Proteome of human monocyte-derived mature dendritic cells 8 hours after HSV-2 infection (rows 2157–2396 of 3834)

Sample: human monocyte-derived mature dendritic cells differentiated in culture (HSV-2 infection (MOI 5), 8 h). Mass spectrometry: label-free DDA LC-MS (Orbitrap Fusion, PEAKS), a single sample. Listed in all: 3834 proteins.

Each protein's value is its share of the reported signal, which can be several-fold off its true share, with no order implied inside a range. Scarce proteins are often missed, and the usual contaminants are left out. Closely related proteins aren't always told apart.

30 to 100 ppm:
* A0A0B4J2A0 (Sedoheptulokinase)
* ABHD14B [Q96IU4]
* ACAD9 [Q9H845]
* ADAM10 [O14672]
* AKAP12 [Q02952]
* AKAP13 [H0YMW2]
* AKT1 [P31749]
* ALDH5A1 [C9J8Q5]
* ANKLE2 [Q86XL3]
* ARFGAP2 [Q8N6H7]
* ARFGEF2 [Q9Y6D5]
* ARID1A [O14497]
* ARMT1 [Q9H993]
* ARPC1A [Q92747]
* ASPSCR1 [Q9BZE9]
* ATP2B3 [Q16720]
* AUH [Q13825]
* BAG2 [O95816]
* BCAT2 [M0QXF9]
* BIVM-ERCC5 [R4GMW8]
* BORCS6 [Q96GS4]
* C4A [A0A0G2JPR0]
* C4BPA [P04003]
* CBX5 [P45973]
* CCZ1B [P86790]
* CDS2 [O95674]
* CEP135 [Q66GS9]
* CHD4 [F5GWX5]
* CHMP6 [Q96FZ7]
* CHTOP [Q9Y3Y2]
* COASY [Q13057]
* COMMD10 [Q9Y6G5]
* COQ9 [O75208]
* CORO7 [P57737]
* CPM [P14384]
* CR1 [P17927]
* CRAT [P43155]
* CRLF2 [Q9HC73]
* CYTH1 [Q15438]
* DENND4B [O75064]
* DHRS4 [Q9BTZ2]
* DHX32 [Q7L7V1]
* DKC1 [O60832]
* DRG1 [Q9Y295]
* EIF1AD [E9PLI6]
* EIF1AX [P47813]
* EIF2B5 [Q13144]
* EPB41L3 [A8K968]
* EPN1 [Q9Y6I3]
* EXOC7 [A0A0A0MSB8]
* FAF2 [Q96CS3]
* FAM107B [Q9H098]
* FARSB [Q9NSD9]
* FHIP2A [Q5W0V3]
* FHOD1 [Q9Y613]
* FLOT1 [O75955]
* FUNDC2 [Q9BWH2]
* GGA1 [Q9UJY5]
* GLRX5 [Q86SX6]
* gM [P04288] from Human herpesvirus 1
* GOLPH3 [Q9H4A6]
* GRWD1 [Q9BQ67]
* GTF2I [P78347]
* GYS1 [P13807]
* HAAO [P46952]
* HECTD1 [A0A087X2H1]
* HERC4 [Q5GLZ8]
* HINT3 [Q9NQE9]
* HLA-E [P13747]
* HOOK3 [Q86VS8]
* IGBP1 [P78318]
* INPP1 [P49441]
* INTS3 [Q68E01]
* IQSEC2 [Q5JU85]
* ISCU [Q9H1K1]
* KIAA0930 [Q6ICG6]
* KPNA3 [O00505]
* KPNA6 [O60684]
* KRAS [P01116]
* LAD1 [O00515]
* LGMN [Q99538]
* LHPP [Q9H008]
* LMNA [P02545]
* LRBA [P50851]
* LUC7L3 [J3KPP4]
* MAPK8 [P45983]
* MLYCD [O95822]
* MMAB [S4R3P5]
* MRPS18B [Q9Y676]
* MTA2 [O94776]
* MTHFR [P42898]
* NCK1 [P16333]
* NDRG3 [Q9UGV2]
* NDUFA12 [Q9UI09]
* NEK9 [Q8TD19]
* NFU1 [Q9UMS0]
* NT5DC1 [Q5TFE4]
* NUCB2 [A0A087WSV8]
* NUP50 [Q9UKX7]
* OCIAD1 [Q9NX40]
* PAIP1 [Q9H074]
* PARP10 [E9PK67]
* PAXX [Q9BUH6]
* PBXIP1 [Q96AQ6]
* PNPO [Q9NVS9]
* POGLUT1 [Q8NBL1]
* POLDIP3 [Q9BY77]
* PPP1R21 [Q6ZMI0]
* PPP2R1B [P30154]
* PPP2R5C [Q13362]
* PPP4R3A [Q6IN85]
* PRPF38A [Q8NAV1]
* PRPSAP1 [Q14558]
* PRRC2C [E7EPN9]
* PTPN2 [K7EQG9]
* PUDP [E7EVH9]
* QDPR [P09417]
* QKI [Q96PU8]
* RAB12 [Q6IQ22]
* RAB43 [Q86YS6]
* RABGAP1L [Q5R372]
* RALA [P11233]
* RAP2A [P10114]
* RAPH1 [Q70E73]
* RAVER1 [A0A087WZ13]
* RCN2 [Q14257]
* RIC8A [Q9NPQ8]
* RIN3 [A0A087WWY9]
* RMDN1 [Q96DB5]
* RNPS1 [H3BMM9]
* RPRD1B [Q9NQG5]
* RTCA [O00442]
* SART1 [O43290]
* SDSL [Q96GA7]
* SELENOT [A0A087WVA1]
* SEPT10 [E7EW69]
* SERPINH1 [P50454]
* SETD3 [Q86TU7]
* SLAIN2 [Q9P270]
* SLC25A13 [Q9UJS0]
* SLC30A7 [Q8NEW0]
* SLC5A6 [Q9Y289]
* SMARCE1 [Q969G3]
* SMU1 [Q2TAY7]
* SNAP29 [O95721]
* SNAPIN [O95295]
* SORD [Q00796]
* SPTB [P11277]
* SRP72 [O76094]
* SSH1 [Q8WYL5]
* STOM [P27105]
* TAX1BP3 [O14907]
* TBCD [Q9BTW9]
* TIA1 [F8W8I6]
* TMEM214 [Q6NUQ4]
* TNFSF4 [P23510]
* TRABD [Q9H4I3]
* TRAPPC11 [Q7Z392]
* TRIM56 [Q9BRZ2]
* TRMT10C [Q7L0Y3]
* TTC1 [Q99614]
* TXNDC12 [O95881]
* UL16 [P10200] from Human herpesvirus 1
* USP14 [P54578]
* USP25 [Q9UHP3]
* USP39 [B9A018]
* VAV1 [P15498]
* VPS26B [Q4G0F5]
* VPS51 [Q9UID3]
* VTI1B [Q9UEU0]
* XRN2 [Q9H0D6]

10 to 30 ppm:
* ACOT2 [A0A087X0W7]
* BATF3 [Q9NR55]
* BET1 [H7C1N3]
* BST2 [Q10589]
* CCDC88B [A6NC98]
* CHID1 [Q9BWS9]
* CLPTM1 [O96005]
* DDX19A [Q9NUU7]
* FTL [P02792]
* GAR1 [Q9NY12]
* GIMAP1 [Q8WWP7]
* GLG1 [Q92896]
* GMPS [P49915]
* GNS [H7C3P4]
* GOLGA2 [Q08379]
* GOLGA3 [Q08378]
* GON7 [Q9BXV9]
* GSK3A [P49840]
* HACD3 [Q9P035]
* HARS2 [P49590]
* HELI [P10189] from Human herpesvirus 1
* LYPD3 [O95274]
* MAP2K2 [P36507]
* MMGT1 [Q8N4V1]
* MRRF [Q96E11]
* MYG1 [Q9HB07]
* NFX1 [Q12986]
* NIF3L1 [Q9GZT8]
* NUDCD2 [Q8WVJ2]
* PAFAH1B3 [Q15102]
* PAIP2 [Q9BPZ3]
* PDE6D [O43924]
* PDIA5 [Q14554]
* PIK3CA [P42336]
* PIPSL [A2A3N6]
* POLR2E [A0A087WVZ9]
* POLR2H [C9JLU1]
* PPFIBP2 [Q8ND30]
* PTPN23 [Q9H3S7]
* QTRT1 [Q9BXR0]
* RABGAP1 [Q9Y3P9]
* RBPJ [Q06330]
* RIPK3 [Q9Y572]
* RIT1 [Q92963]
* SAP30BP [Q9UHR5]
* SCIN [Q9Y6U3]
* SEMA4A [Q9H3S1]
* SLC25A40 [Q8TBP6]
* SNF8 [Q96H20]
* SNX18 [Q96RF0]
* SRSF10 [O75494]
* SULT1A3 [P0DMM9]
* SUMO1 [P63165]
* TACO1 [Q9BSH4]
* TBK1 [Q9UHD2]
* TBRG4 [Q969Z0]
* TIMM9 [Q9Y5J7]
* TM6SF1 [Q9BZW5]
* TMEM222 [Q9H0R3]
* TNKS1BP1 [Q9C0C2]
* UBE3A [A0A0D9SG77]
* USP10 [Q14694]
* VPS33B [Q9H267]
* VTI1A [Q96AJ9]
* YIPF5 [Q969M3]
* YKT6 [O15498]
* YTHDF3 [A0A024R7W5]
* ZC3H18 [Q86VM9]
* ZZEF1 [O43149]